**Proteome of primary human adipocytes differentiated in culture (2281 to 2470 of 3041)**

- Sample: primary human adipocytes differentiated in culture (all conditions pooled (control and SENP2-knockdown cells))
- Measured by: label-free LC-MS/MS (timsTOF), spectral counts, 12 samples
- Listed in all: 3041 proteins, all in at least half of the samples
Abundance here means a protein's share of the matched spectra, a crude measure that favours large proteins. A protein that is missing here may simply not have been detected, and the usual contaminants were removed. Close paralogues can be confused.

| Rank | Gene | Name | Abundance (ppm) | Detected in |
| --- | --- | --- | --- | --- |
| 2281 | PABPN1 | Polyadenylate-binding protein 2 | 79 | 12/12 |
| 2282 | SCAMP1 | Secretory carrier-associated membrane protein 1 | 79 | 12/12 |
| 2283 | SCAMP2 | Secretory carrier-associated membrane protein 2 | 79 | 11/12 |
| 2284 | NIBAN2 | Protein Niban 2 | 79 | 11/12 |
| 2285 | MT-CO1 | Cytochrome c oxidase subunit 1 | 79 | 12/12 |
| 2286 | GSTM2 | Glutathione S-transferase Mu 2 | 79 | 11/12 |
| 2287 | LSM2 | U6 snRNA-associated Sm-like protein LSm2 | 79 | 12/12 |
| 2288 | ACIN1 | Apoptotic chromatin condensation inducer in the nucleus | 79 | 12/12 |
| 2289 | TAP1 | Antigen peptide transporter 1 | 79 | 10/12 |
| 2290 | HARS2 | Histidine--tRNA ligase, mitochondrial | 78 | 11/12 |
| 2291 | TIMM17B | Mitochondrial import inner membrane translocase subunit Tim17-B | 78 | 12/12 |
| 2292 | DHRSX | Polyprenol dehydrogenase | 78 | 12/12 |
| 2293 | MSRA | Mitochondrial peptide methionine sulfoxide reductase | 78 | 12/12 |
| 2294 | NUP155 | Nuclear pore complex protein Nup155 | 78 | 12/12 |
| 2295 | CTPS1 | CTP synthase 1 | 78 | 10/12 |
| 2296 | KDSR | 3-ketodihydrosphingosine reductase | 78 | 12/12 |
| 2297 | HCCS | Holocytochrome c-type synthase | 78 | 12/12 |
| 2298 | RFTN1 | Raftlin | 78 | 10/12 |
| 2299 | DCTN5 | Dynactin subunit 5 | 78 | 12/12 |
| 2300 | WBP2 | WW domain-binding protein 2 | 78 | 10/12 |
| 2301 | UQCR10 | Cytochrome b-c1 complex subunit 9 | 78 | 12/12 |
| 2302 | RPA3 | Replication protein A 14 kDa subunit | 78 | 12/12 |
| 2303 | RAP1A | Ras-related protein Rap-1A | 78 | 12/12 |
| 2304 | GET4 | Golgi to ER traffic protein 4 homolog | 78 | 11/12 |
| 2305 | CD151 | CD151 antigen | 78 | 11/12 |
| 2306 | VKORC1 | Vitamin K epoxide reductase complex subunit 1 | 78 | 12/12 |
| 2307 | HNRNPA0 | Heterogeneous nuclear ribonucleoprotein A0 | 78 | 11/12 |
| 2308 | OSBPL8 | Oxysterol-binding protein-related protein 8 | 78 | 11/12 |
| 2309 | KCTD21 | BTB/POZ domain-containing protein KCTD21 | 78 | 12/12 |
| 2310 | CD276 | CD276 antigen | 78 | 12/12 |
| 2311 | KANK2 | KN motif and ankyrin repeat domain-containing protein 2 | 78 | 9/12 |
| 2312 | COPZ2 | Coatomer subunit zeta-2 | 77 | 12/12 |
| 2313 | TM9SF2 | Transmembrane 9 superfamily member 2 | 77 | 12/12 |
| 2314 | PIGU | GPI-anchor transamidase component PIGU | 77 | 12/12 |
| 2315 | EIF4EBP1 | Eukaryotic translation initiation factor 4E-binding protein 1 | 77 | 12/12 |
| 2316 | MRPS15 | Small ribosomal subunit protein uS15m | 77 | 12/12 |
| 2317 | GLUD2 | Glutamate dehydrogenase 2, mitochondrial | 77 | 10/12 |
| 2318 | ADISSP | Adipose-secreted signaling protein | 77 | 12/12 |
| 2319 | DENND4C | DENN domain-containing protein 4C | 77 | 9/12 |
| 2320 | MTARC2 | Mitochondrial amidoxime reducing component 2 | 77 | 11/12 |
| 2321 | PPTC7 | Protein phosphatase PTC7 homolog | 77 | 8/12 |
| 2322 | SF3B5 | Splicing factor 3B subunit 5 | 76 | 10/12 |
| 2323 | GALNS | N-acetylgalactosamine-6-sulfatase | 76 | 11/12 |
| 2324 | ANKHD1 | Ankyrin repeat and KH domain-containing protein 1 | 76 | 9/12 |
| 2325 | MAP2K1 | Dual specificity mitogen-activated protein kinase kinase 1 | 76 | 12/12 |
| 2326 | FUNDC2 | FUN14 domain-containing protein 2 | 76 | 12/12 |
| 2327 | VTI1B | Vesicle transport through interaction with t-SNAREs homolog 1B | 75 | 12/12 |
| 2328 | VKORC1L1 | Vitamin K epoxide reductase complex subunit 1-like protein 1 | 75 | 12/12 |
| 2329 | SERPINE1 | Plasminogen activator inhibitor 1 | 75 | 11/12 |
| 2330 | TBC1D4 | TBC1 domain family member 4 | 75 | 12/12 |
| 2331 | GOSR2 | Golgi SNAP receptor complex member 2 | 75 | 12/12 |
| 2332 | MTR | Methionine synthase | 74 | 10/12 |
| 2333 | API5 | Apoptosis inhibitor 5 | 74 | 12/12 |
| 2334 | TK2 | Thymidine kinase 2, mitochondrial | 74 | 11/12 |
| 2335 | ACOX3 | Peroxisomal acyl-coenzyme A oxidase 3 | 74 | 11/12 |
| 2336 | GUK1 | Guanylate kinase | 74 | 11/12 |
| 2337 | PRPS2 | Ribose-phosphate pyrophosphokinase 2 | 74 | 12/12 |
| 2338 | DNAJB4 | DnaJ homolog subfamily B member 4 | 74 | 12/12 |
| 2339 | GDE1 | Glycerophosphodiester phosphodiesterase 1 | 74 | 11/12 |
| 2340 | ABI1 | Abl interactor 1 | 73 | 12/12 |
| 2341 | FAM210A | Protein FAM210A | 73 | 11/12 |
| 2342 | HSD17B8 | (3R)-3-hydroxyacyl-CoA dehydrogenase | 73 | 11/12 |
| 2343 | MRPL18 | Large ribosomal subunit protein uL18m | 73 | 12/12 |
| 2344 | BTF3L4 | Transcription factor BTF3 homolog 4 | 73 | 12/12 |
| 2345 | HSD17B7 | 3-keto-steroid reductase/17-beta-hydroxysteroid dehydrogenase 7 | 73 | 12/12 |
| 2346 | ADPRS | ADP-ribosylhydrolase ARH3 | 73 | 12/12 |
| 2347 | PPIH | Peptidyl-prolyl cis-trans isomerase H | 73 | 11/12 |
| 2348 | CHMP4A | Charged multivesicular body protein 4a | 73 | 12/12 |
| 2349 | SNRPA | U1 small nuclear ribonucleoprotein A | 73 | 12/12 |
| 2350 | LEMD2 | LEM domain-containing protein 2 | 73 | 10/12 |
| 2351 | HBS1L | HBS1-like protein | 73 | 12/12 |
| 2352 | RPA1 | Replication protein A 70 kDa DNA-binding subunit | 73 | 12/12 |
| 2353 | DNPH1 | 5-hydroxymethyl-dUMP N-hydrolase | 73 | 12/12 |
| 2354 | TMEM192 | Transmembrane protein 192 | 73 | 11/12 |
| 2355 | SWAP70 | Switch-associated protein 70 | 73 | 10/12 |
| 2356 | AIDA | Axin interactor, dorsalization-associated protein | 73 | 12/12 |
| 2357 | PTMA | Prothymosin alpha | 73 | 12/12 |
| 2358 | CUTC | Copper homeostasis protein cutC homolog | 73 | 12/12 |
| 2359 | CSNK1A1 | Casein kinase I isoform alpha | 73 | 11/12 |
| 2360 | PPIL3 | Peptidyl-prolyl cis-trans isomerase-like 3 | 73 | 12/12 |
| 2361 | RPP30 | Ribonuclease P protein subunit p30 | 73 | 11/12 |
| 2362 | MRPS18B | Small ribosomal subunit protein mS40 | 73 | 12/12 |
| 2363 | STX4 | Syntaxin-4 | 73 | 12/12 |
| 2364 | EDC4 | Enhancer of mRNA-decapping protein 4 | 73 | 11/12 |
| 2365 | SNTB1 | Beta-1-syntrophin | 73 | 10/12 |
| 2366 | CHI3L2 | Chitinase-3-like protein 2 | 73 | 11/12 |
| 2367 | PRP4K | Serine/threonine-protein kinase PRP4 homolog | 73 | 12/12 |
| 2368 | RAB5B | Ras-related protein Rab-5B | 72 | 12/12 |
| 2369 | ALDH5A1 | Succinate-semialdehyde dehydrogenase, mitochondrial | 72 | 11/12 |
| 2370 | TFB2M | Dimethyladenosine transferase 2, mitochondrial | 72 | 12/12 |
| 2371 | HSD17B11 | Estradiol 17-beta-dehydrogenase 11 | 72 | 12/12 |
| 2372 | NDUFAF3 | NADH dehydrogenase [ubiquinone] 1 alpha subcomplex assembly factor 3 | 72 | 12/12 |
| 2373 | RPS29 | Small ribosomal subunit protein uS14 | 72 | 12/12 |
| 2374 | MRPL50 | Large ribosomal subunit protein mL50 | 72 | 12/12 |
| 2375 | KPNA3 | Importin subunit alpha-4 | 72 | 11/12 |
| 2376 | LARS2 | Leucine--tRNA ligase, mitochondrial | 72 | 9/12 |
| 2377 | MRPS33 | Small ribosomal subunit protein mS33 | 72 | 11/12 |
| 2378 | SNF8 | Vacuolar-sorting protein SNF8 | 72 | 12/12 |
| 2379 | EZR | Ezrin | 71 | 11/12 |
| 2380 | SLC1A3 | Excitatory amino acid transporter 1 | 71 | 9/12 |
| 2381 | COPS7B | COP9 signalosome complex subunit 7b | 71 | 10/12 |
| 2382 | PANK4 | 4'-phosphopantetheine phosphatase | 70 | 12/12 |
| 2383 | JPT2 | Jupiter microtubule associated homolog 2 | 70 | 12/12 |
| 2384 | RECK | Reversion-inducing cysteine-rich protein with Kazal motifs | 70 | 12/12 |
| 2385 | NEMF | Ribosome quality control complex subunit NEMF | 69 | 12/12 |
| 2386 | CTBP1 | C-terminal-binding protein 1 | 69 | 12/12 |
| 2387 | CCAR2 | Cell cycle and apoptosis regulator protein 2 | 69 | 11/12 |
| 2388 | GPX8 | Probable glutathione peroxidase 8 | 69 | 12/12 |
| 2389 | NAA50 | N-alpha-acetyltransferase 50 | 69 | 8/12 |
| 2390 | ACTL6A | Actin-like protein 6A | 69 | 11/12 |
| 2391 | TBC1D9B | TBC1 domain family member 9B | 69 | 11/12 |
| 2392 | CST3 | Cystatin-C | 69 | 12/12 |
| 2393 | SUMO1 | Small ubiquitin-related modifier 1 | 69 | 12/12 |
| 2394 | ERGIC2 | Endoplasmic reticulum-Golgi intermediate compartment protein 2 | 69 | 11/12 |
| 2395 | MRPS6 | Small ribosomal subunit protein bS6m | 69 | 12/12 |
| 2396 | MFN1 | Mitofusin-1 | 69 | 12/12 |
| 2397 | EI24 | Etoposide-induced protein 2.4 homolog | 69 | 12/12 |
| 2398 | HECTD1 | E3 ubiquitin-protein ligase HECTD1 | 68 | 10/12 |
| 2399 | NUCB2 | Nucleobindin-2 | 68 | 12/12 |
| 2400 | IKBKG | NF-kappa-B essential modulator | 68 | 11/12 |
| 2401 | VPS33B | Vacuolar protein sorting-associated protein 33B | 68 | 12/12 |
| 2402 | AAMDC | Mth938 domain-containing protein | 68 | 11/12 |
| 2403 | PTGES | Prostaglandin E synthase | 68 | 10/12 |
| 2404 | RINT1 | RAD50-interacting protein 1 | 68 | 10/12 |
| 2405 | OXA1L | Mitochondrial inner membrane protein OXA1L | 68 | 11/12 |
| 2406 | SLC29A1 | Equilibrative nucleoside transporter 1 | 68 | 10/12 |
| 2407 | POLR1C | DNA-directed RNA polymerases I and III subunit RPAC1 | 68 | 12/12 |
| 2408 | RAB29 | Ras-related protein Rab-7L1 | 68 | 11/12 |
| 2409 | SHOC2 | Leucine-rich repeat protein SHOC-2 | 68 | 12/12 |
| 2410 | PRAF2 | PRA1 family protein 2 | 68 | 11/12 |
| 2411 | QTRT1 | Queuine tRNA-ribosyltransferase catalytic subunit 1 | 68 | 10/12 |
| 2412 | ELP1 | Elongator complex protein 1 | 68 | 12/12 |
| 2413 | ATG7 | Ubiquitin-like modifier-activating enzyme ATG7 | 68 | 12/12 |
| 2414 | FAU | Ubiquitin-like FUBI-ribosomal protein eS30 fusion protein | 68 | 12/12 |
| 2415 | TP53RK | EKC/KEOPS complex subunit TP53RK | 68 | 11/12 |
| 2416 | MRRF | Ribosome-recycling factor, mitochondrial | 68 | 11/12 |
| 2417 | PRPF31 | U4/U6 small nuclear ribonucleoprotein Prp31 | 68 | 10/12 |
| 2418 | TMEM115 | Transmembrane protein 115 | 68 | 12/12 |
| 2419 | MLST8 | Target of rapamycin complex subunit LST8 | 67 | 11/12 |
| 2420 | ABHD12 | Lysophosphatidylserine lipase ABHD12 | 67 | 10/12 |
| 2421 | PDK2 | [Pyruvate dehydrogenase (acetyl-transferring)] kinase isozyme 2, mitochondrial | 67 | 9/12 |
| 2422 | TOR1AIP2 | Torsin-1A-interacting protein 2 | 67 | 10/12 |
| 2423 | GOLGA5 | Golgin subfamily A member 5 | 67 | 10/12 |
| 2424 | MPI | Mannose-6-phosphate isomerase | 67 | 12/12 |
| 2425 | NDUFC2 | NADH dehydrogenase [ubiquinone] 1 subunit C2 | 67 | 10/12 |
| 2426 | ITGB3 | Integrin beta-3 | 67 | 8/12 |
| 2427 | NEDD8 | Ubiquitin-like protein NEDD8 | 67 | 12/12 |
| 2428 | FAM136A | Protein FAM136A | 67 | 10/12 |
| 2429 | EHBP1 | EH domain-binding protein 1 | 67 | 8/12 |
| 2430 | PPM1G | Protein phosphatase 1G | 67 | 12/12 |
| 2431 | MRPL28 | Large ribosomal subunit protein bL28m | 67 | 9/12 |
| 2432 | KPNA2 | Importin subunit alpha-1 | 67 | 12/12 |
| 2433 | APIP | Methylthioribulose-1-phosphate dehydratase | 67 | 11/12 |
| 2434 | ATXN2L | Ataxin-2-like protein | 67 | 11/12 |
| 2435 | ARL8A | ADP-ribosylation factor-like protein 8A | 66 | 10/12 |
| 2436 | BCL2 | Apoptosis regulator Bcl-2 | 66 | 9/12 |
| 2437 | ABCB8 | Mitochondrial potassium channel ATP-binding subunit | 65 | 12/12 |
| 2438 | VCAN | Versican core protein | 65 | 8/12 |
| 2439 | LIN7C | Protein lin-7 homolog C | 64 | 10/12 |
| 2440 | ABCF2 | ATP-binding cassette sub-family F member 2 | 64 | 11/12 |
| 2441 | NUDT9 | ADP-ribose pyrophosphatase, mitochondrial | 64 | 11/12 |
| 2442 | STRN | Striatin | 64 | 11/12 |
| 2443 | SCO1 | Protein SCO1 homolog, mitochondrial | 64 | 12/12 |
| 2444 | SET | Protein SET | 64 | 11/12 |
| 2445 | MRPL27 | Large ribosomal subunit protein bL27m | 64 | 12/12 |
| 2446 | HGS | Hepatocyte growth factor-regulated tyrosine kinase substrate | 64 | 12/12 |
| 2447 | M6PR | Cation-dependent mannose-6-phosphate receptor | 64 | 12/12 |
| 2448 | FOCAD | Focadhesin | 64 | 9/12 |
| 2449 | COX17 | Cytochrome c oxidase copper chaperone | 64 | 12/12 |
| 2450 | MAIP1 | m-AAA protease-interacting protein 1, mitochondrial | 64 | 12/12 |
| 2451 | MTHFD1L | Monofunctional C1-tetrahydrofolate synthase, mitochondrial | 64 | 12/12 |
| 2452 | FITM2 | Acyl-coenzyme A diphosphatase FITM2 | 63 | 12/12 |
| 2453 | TSG101 | Tumor susceptibility gene 101 protein | 63 | 12/12 |
| 2454 | TRAPPC4 | Trafficking protein particle complex subunit 4 | 63 | 12/12 |
| 2455 | TOR1A | Torsin-1A | 63 | 10/12 |
| 2456 | RP2 | Protein XRP2 | 63 | 12/12 |
| 2457 | EXOC2 | Exocyst complex component 2 | 63 | 12/12 |
| 2458 | ERGIC3 | Endoplasmic reticulum-Golgi intermediate compartment protein 3 | 63 | 12/12 |
| 2459 | WDR44 | WD repeat-containing protein 44 | 63 | 11/12 |
| 2460 | ATP1B3 | Sodium/potassium-transporting ATPase subunit beta-3 | 63 | 12/12 |
| 2461 | PPME1 | Protein phosphatase methylesterase 1 | 63 | 11/12 |
| 2462 | MMP2 | 72 kDa type IV collagenase | 63 | 10/12 |
| 2463 | EMC8 | ER membrane protein complex subunit 8 | 63 | 11/12 |
| 2464 | NOC3L | Nucleolar complex protein 3 homolog | 63 | 9/12 |
| 2465 | FAM3C | Protein FAM3C | 63 | 12/12 |
| 2466 | MOCS2 | Molybdopterin synthase catalytic subunit | 63 | 12/12 |
| 2467 | PFDN4 | Prefoldin subunit 4 | 63 | 12/12 |
| 2468 | EML4 | Echinoderm microtubule-associated protein-like 4 | 63 | 11/12 |
| 2469 | SUMF1 | Formylglycine-generating enzyme | 63 | 10/12 |
| 2470 | PIK3R1 | Phosphatidylinositol 3-kinase regulatory subunit alpha | 63 | 11/12 |